## Small ribosomal subunit protein uS19 (Rps15) in Mus musculus [P62843] (entries 1 to 234 of 468)

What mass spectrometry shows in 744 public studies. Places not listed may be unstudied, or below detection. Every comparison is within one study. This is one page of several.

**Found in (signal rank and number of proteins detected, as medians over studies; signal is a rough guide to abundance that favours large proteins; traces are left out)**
• MEF cells | rank 100 of 5100 (1 study)
• Renca cells | rank 56 of 920 (1 study)
• C2C12 myoblasts | rank 77 of 1700 (1 study)
• blood progenitor cells | rank 180 of 8300 (1 study)
• small cell lung cancer cells | rank 150 of 5700 (1 study)
• Paneth cells | rank 140 of 4600 (1 study)
• liver-recruited macrophages | rank 140 of 4600 (1 study)
• pluripotent stem cells | rank 170 of 7000 (1 study)
• Paneth cells (Mus musculus with Salmonella enterica) | rank 140 of 4600 (1 study)
• primary myoblasts | rank 160 of 5000 (2 studies, 150 to 170)
• BMA3.1A7 cells | rank 170 of 5500 (1 study)
• CGR8 cells | rank 180 of 6000 (1 study)
• cancer-associated fibroblasts | rank 190 of 5500 (1 study)
• BV-2 cells | rank 200 of 6000 (5 studies, 160 to 1100)
• Hepa 1-6 cells | rank 210 of 6100 (2 studies, 180 to 230)
• small intestine | rank 170 of 3800 (2 studies, 160 to 180)
• leukemia stem cells | rank 210 of 6100 (2 studies, 95 to 330)
• gastruloids | rank 200 of 5000 (1 study)
• CD8+ T cells | rank 250 of 6500 (15 studies, middle half 190 to 440)
• Th2 cells | rank 260 of 7100 (1 study)
• granulosa cells | rank 180 of 3200 (1 study)
• calvarial osteoblasts | rank 220 of 4800 (1 study)
• retinal progenitor cells | rank 220 of 4700 (1 study)
• LSK hematopoietic stem and progenitor cells | rank 130 of 1500 (1 study)
• cardiac endothelial cells | rank 150 of 2100 (1 study)
• RIL-175 cells | rank 150 of 1900 (1 study)
• immortalized bone marrow-derived macrophages | rank 240 of 4300 (4 studies, 110 to 280)
• pancreatic cancer organoids | rank 280 of 5100 (1 study)
• CLU177 cells | rank 250 of 4100 (1 study)
• pancreatic cancer cells | rank 350 of 7100 (1 study)
• hepatoma cells | rank 430 of 8600 (1 study)
• Ba/F3 cells | rank 320 of 4900 (3 studies, 260 to 360)
• Y1 cells | rank 270 of 3400 (1 study)
• embryonic stem cells | rank 320 of 4900 (25 studies, middle half 190 to 450)
• C2C12 cells | rank 370 of 6100 (2 studies, 310 to 420)
• tenocytes | rank 370 of 6200 (1 study)
• γδT17 cells | rank 370 of 6100 (1 study)
• hematopoietic progenitor cells | rank 380 of 6600 (1 study)
• IMG microglial cells | rank 420 of 7700 (2 studies, 270 to 570)
• cultured microglia | rank 400 of 7000 (1 study)
• intestinal epithelial cells | rank 410 of 7300 (1 study)
• primary neurons | rank 470 of 9200 (1 study)
• Pfa1 cells | rank 330 of 4100 (1 study)
• pre-B cells | rank 290 of 3000 (2 studies, 280 to 290)
• intestinal juice | rank 100 of 360 (1 study)
• embryo head | rank 450 of 7400 (1 study)
• distal colon | rank 410 of 6000 (1 study)
• pancreas | rank 280 of 2700 (5 studies, 130 to 610)
• proximal colon | rank 420 of 5900 (1 study)
• cecum | rank 360 of 4200 (1 study)
• GT1-7 cells | rank 340 of 3700 (1 study)
• bone marrow | rank 290 of 2600 (3 studies, 200 to 840)
• colon (Mus musculus with Citrobacter rodentium) | rank 390 of 4700 (1 study)
• lens | rank 320 of 3100 (2 studies, 280 to 360)
• spinal cord stem cell cultures | rank 400 of 4900 (1 study)
• E0771 cells | rank 450 of 6000 (1 study)
• kidney medullary cells | rank 380 of 4200 (1 study)
• lineage-negative bone marrow cells | rank 370 of 4000 (1 study)
• head | rank 450 of 5800 (1 study)
• CD4+ T cells | rank 470 of 6100 (9 studies, middle half 240 to 720)
• Hoxb8 progenitor cells | rank 420 of 4800 (1 study)
• cortical neurons (Mus musculus with West Nile virus) | rank 420 of 4800 (1 study)
• embryonic fibroblasts | rank 420 of 4800 (26 studies, middle half 280 to 930)
• osteoclasts | rank 360 of 3400 (1 study)
• stomach | rank 550 of 8000 (2 studies, 540 to 560)
• Th17 cells | rank 350 of 3100 (1 study)
• Hoxb8-derived macrophages | rank 450 of 5100 (2 studies, 370 to 530)
• bone marrow-derived macrophages (Mus musculus with Mycobacterium avium) | rank 290 of 2100 (1 study)
• intestine | rank 560 of 7600 (3 studies, 520 to 1700)
• LM3 cells | rank 490 of 5800 (1 study)
• KP-1 cells | rank 400 of 3600 (1 study)
• AML12 cells | rank 420 of 4100 (3 studies, 400 to 700)
• preCFU-E bone marrow progenitors | rank 440 of 4400 (1 study)
• mammary tumor cells | rank 350 of 2800 (2 studies, 250 to 440)
• anterior presomitic mesoderm | rank 580 of 7500 (1 study)
• somites | rank 580 of 7500 (1 study)
• fetal liver HSPCs | rank 410 of 3800 (1 study)
• intestinal organoids | rank 460 of 4600 (3 studies, 350 to 700)
• NIH-3T3 cells | rank 440 of 4300 (9 studies, middle half 260 to 720)
• J774A.1 cells | rank 390 of 3200 (2 studies, 290 to 480)
• forepaw | rank 410 of 3500 (1 study)
• forebrain excitatory neurons | rank 490 of 4700 (1 study)
• bone marrow-derived macrophages | rank 470 of 4300 (12 studies, middle half 370 to 1300)
• activated B cells | rank 640 of 7800 (2 studies, 340 to 940)
• gonadal white adipocytes | rank 640 of 7600 (1 study)
• T-cell blasts | rank 470 of 4100 (1 study)
• mini-oocytes | rank 570 of 6000 (1 study)
• RAW264.7 cells | rank 520 of 4900 (5 studies, 260 to 1200)
• monocytic MDSCs | rank 320 of 1900 (1 study)
• posterior presomitic mesoderm | rank 640 of 7400 (1 study)
• colon tuft cells | rank 220 of 830 (1 study)
• hematopoietic stem cells | rank 540 of 5100 (2 studies, 340 to 740)
• cortical neurons | rank 560 of 5200 (8 studies, middle half 330 to 680)
• ileum (Mus musculus with Schistosoma mansoni) | rank 260 of 1100 (1 study)
• neural progenitor cells | rank 540 of 4600 (2 studies, 520 to 560)
• Neuro-2a cells | rank 580 of 5200 (4 studies, 250 to 910)
• brainstem | rank 460 of 3300 (1 study)
• colon crypt stem cells | rank 320 of 1600 (1 study)
• iKras PDAC cells | rank 580 of 5100 (1 study)
• neural stem cells | rank 490 of 3600 (4 studies, 310 to 850)
• preosteoclasts | rank 630 of 5600 (1 study)
• hepatocytes | rank 530 of 3900 (5 studies, 220 to 2400)
• mIMCD-3 cells | rank 600 of 5100 (2 studies, 520 to 690)
• KPK cells | rank 520 of 3700 (1 study)
• thymus | rank 770 of 7800 (3 studies, 730 to 920)
• pericytes | rank 620 of 5000 (1 study)
• blastocyst | rank 490 of 3100 (4 studies, 440 to 700)
• spinal cord neural stem cells | rank 650 of 5400 (1 study)
• bone marrow-derived dendritic cells | rank 480 of 2900 (2 studies, 260 to 690)
• muscle stem cells | rank 680 of 5900 (2 studies, 230 to 1100)
• ileum | rank 350 of 1600 (3 studies, 220 to 800)
• spleen | rank 740 of 6800 (10 studies, middle half 630 to 1000)
• skin | rank 470 of 2700 (3 studies, 410 to 700)
• AML cells | rank 680 of 5600 (1 study)
• ovary | rank 760 of 6900 (2 studies, 630 to 890)
• 3T3-L1 adipocytes | rank 430 of 2200 (1 study)
• alveolar macrophages | rank 580 of 4000 (1 study)
• cardiac outflow tract | rank 730 of 6200 (1 study)
• bone marrow-derived dendritic cells (Mus musculus with Murine coronavirus) | rank 470 of 2600 (1 study)
• spermatocytes | rank 780 of 7000 (1 study)
• pancreatic epithelial cells | rank 690 of 5400 (1 study)
• TtT/GF cells | rank 420 of 2000 (1 study)
• reprogrammed hepatocytes | rank 590 of 3800 (1 study)
• round spermatids | rank 740 of 6100 (2 studies, 390 to 1100)
• embryonic cerebral cortex | rank 750 of 6200 (2 studies, 590 to 900)
• colon absorptive progenitor cells | rank 390 of 1600 (1 study)
• dorsal root ganglion | rank 850 of 7900 (3 studies, 430 to 1200)
• cytotoxic T cells | rank 780 of 6600 (5 studies, 340 to 910)
• back skin | rank 590 of 3600 (1 study)
• neuroblastoma tumor | rank 890 of 8200 (2 studies, 880 to 890)
• spinal cord macrophages | rank 910 of 8400 (1 study)
• brain endothelial cells | rank 650 of 4300 (5 studies, 350 to 1100)
• spermatogonia | rank 800 of 5900 (2 studies, 590 to 1000)
• J774A.1 cells (Mus musculus with Mycobacterium smegmatis) | rank 220 of 430 (1 study)
• oocytes and preimplantation embryos | rank 540 of 2600 (1 study)
• reticulocytes | rank 470 of 2000 (1 study)
• preMegE bone marrow progenitors | rank 690 of 4200 (1 study)
• pancreatic islets | rank 820 of 5900 (5 studies, 440 to 920)
• kidney (Mus musculus with Mouse kidney parvovirus) | rank 500 of 2100 (1 study)
• liver | rank 760 of 4800 (89 studies, middle half 470 to 1200)
• MPC3 cells | rank 560 of 2500 (1 study)
• lung adenocarcinoma cells | rank 840 of 5500 (1 study)
• marginal zone B cells | rank 800 of 4900 (1 study)
• naive CD8+ T cells | rank 780 of 4700 (2 studies, 660 to 900)
• neocortex | rank 820 of 5100 (1 study)
• splenic marginal zone B cells | rank 800 of 4900 (1 study)
• embryo | rank 850 of 5400 (2 studies, 450 to 1200)
• pancreatic beta cells | rank 610 of 2700 (2 studies, 480 to 730)
• NCU10K cells | rank 710 of 3600 (1 study)
• primary hepatocytes | rank 840 of 4900 (2 studies, 550 to 1100)
• abscess interface (Mus musculus with Staphylococcus aureus) | rank 560 of 2200 (1 study)
• C2C12 myotubes | rank 740 of 3700 (4 studies, 180 to 1100)
• kidney abscess (Mus musculus with Staphylococcus aureus) | rank 560 of 2100 (1 study)
• lung | rank 870 of 5000 (17 studies, middle half 550 to 1600)
• MutuDC cells | rank 990 of 6400 (1 study)
• bone marrow inflammatory monocytes | rank 1000 of 6700 (1 study)
• fibroblasts | rank 1000 of 6400 (2 studies, 370 to 1600)
• paw skin | rank 1000 of 6900 (2 studies, 780 to 1300)
• lung tumor-derived cells | rank 540 of 1800 (1 study)
• colon | rank 730 of 3300 (10 studies, middle half 580 to 830)
• retina | rank 870 of 4600 (8 studies, middle half 630 to 1600)
• cultured hippocampal neurons | rank 860 of 4400 (1 study)
• thoracic aorta | rank 1100 of 7900 (1 study)
• B cells | rank 1100 of 6800 (2 studies, 890 to 1200)
• heart left ventricle | rank 880 of 4600 (4 studies, 600 to 1600)
• colon enterocytes | rank 500 of 1500 (1 study)
• colon secretory progenitor cells | rank 440 of 1100 (1 study)
• Hoxb8-FL cells | rank 670 of 2600 (1 study)
• lymph node T cells | rank 1100 of 7000 (1 study)
• bone marrow monocytes | rank 840 of 4100 (1 study)
• aorta | rank 890 of 4400 (3 studies, 810 to 2100)
• macrophages | rank 990 of 5500 (2 studies, 820 to 1200)
• jejunum | rank 1000 of 5400 (3 studies, 240 to 1100)
• small intestine epithelium | rank 890 of 4200 (2 studies, 250 to 1500)
• oocytes | rank 830 of 3600 (4 studies, 250 to 1700)
• visceral adipose tissue | rank 1300 of 8700 (1 study)
• natural killer cells | rank 950 of 4600 (1 study)
• pulmonary artery smooth muscle cells | rank 660 of 2200 (1 study)
• circle of Willis | rank 900 of 4000 (1 study)
• kidney cortex | rank 590 of 1700 (2 studies, 500 to 690)
• microglia | rank 1100 of 6000 (9 studies, middle half 680 to 1600)
• cerebellum | rank 1100 of 6000 (7 studies, 190 to 3200)
• embryonic heart ventricle | rank 320 of 500 (1 study)
• T cells | rank 1100 of 6100 (3 studies, 340 to 2000)
• testis | rank 1100 of 5900 (7 studies, 850 to 2900)
• left ventricle | rank 1000 of 4700 (6 studies, 640 to 1600)
• cecal submucosal edema | rank 660 of 2100 (1 study)
• frontal cortex | rank 950 of 4200 (3 studies, 770 to 1300)
• kidney | rank 1100 of 5100 (23 studies, middle half 750 to 1500)
• colonic mucus | rank 580 of 1500 (1 study)
• sciatic nerve | rank 1200 of 6700 (4 studies, 970 to 1300)
• lung fibroblasts | rank 1300 of 7100 (1 study)
• activated T cells | rank 730 of 2300 (1 study)
• mast cells | rank 1300 of 6600 (1 study)
• colon epithelial cells | rank 1100 of 4700 (5 studies, 900 to 1600)
• heart infarct border zone | rank 850 of 2900 (1 study)
• immortalized macrophages | rank 920 of 3400 (2 studies, 910 to 930)
• ML-1 cells | rank 1300 of 7000 (1 study)
• hippocampal graft (Homo sapiens with Mus musculus) | rank 1400 of 7600 (1 study)
• CT26 cells | rank 740 of 2100 (1 study)
• right ventricle | rank 1100 of 4800 (4 studies, 660 to 1200)
• prostate | rank 920 of 3100 (2 studies, 590 to 1200)
• brown adipose tissue | rank 1100 of 4500 (10 studies, middle half 970 to 1700)
• skeletal muscle | rank 990 of 3500 (12 studies, middle half 820 to 1400)
• Purkinje cells | rank 860 of 2600 (1 study)
• bEnd.3 cells | rank 1200 of 5300 (2 studies, 960 to 1500)
• mixed forebrain culture | rank 980 of 3300 (1 study)
• muscle satellite cells | rank 890 of 2700 (1 study)
• hippocampal CA pyramidal cell layer | rank 1100 of 3800 (1 study)
• 8-cell embryo | rank 1100 of 3900 (2 studies, 880 to 1300)
• glomerulus | rank 1100 of 4200 (5 studies, 860 to 1900)
• lens fiber cells | rank 840 of 2300 (1 study)
• spleen B cells | rank 1300 of 5900 (2 studies, 1300 to 1400)
• B16-F10 cells | rank 1500 of 7400 (1 study)
• gastric epithelial cells | rank 1200 of 4400 (1 study)
• cardiomyocytes | rank 1300 of 5500 (3 studies, 580 to 1300)
• RAW264.7 cells (Mus musculus with Streptococcus suis) | rank 950 of 2800 (1 study)
• activated splenocytes | rank 1300 of 5000 (1 study)
• kidney tubules | rank 1400 of 6100 (2 studies, 1300 to 1500)
• submandibular gland | rank 1100 of 3900 (1 study)
• peritoneal exudate cells | rank 1300 of 4700 (1 study)
• quadriceps muscle | rank 1000 of 3100 (3 studies, 910 to 2400)
• hypothalamus | rank 1400 of 6000 (7 studies, 1200 to 3000)
• skeletal muscle fibers | rank 810 of 1800 (1 study)
• heart | rank 1200 of 3800 (26 studies, middle half 910 to 1400)
• Hoxb8-derived neutrophils | rank 1200 of 3900 (1 study)
• blood plasma | rank 720 of 1400 (2 studies, 160 to 1300)
• soleus muscle | rank 1300 of 4500 (6 studies, 470 to 2300)
• gastrocnemius muscle | rank 1100 of 3100 (6 studies, 670 to 1700)
• naive CD4+ T cells | rank 1200 of 3800 (2 studies, 550 to 1800)
• right atrium | rank 1400 of 5500 (2 studies, 1100 to 1700)
• left atrium | rank 1400 of 5300 (2 studies, 1100 to 1800)
• peritoneal macrophages | rank 1600 of 6800 (1 study)
• cortical cultures | rank 1300 of 4200 (1 study)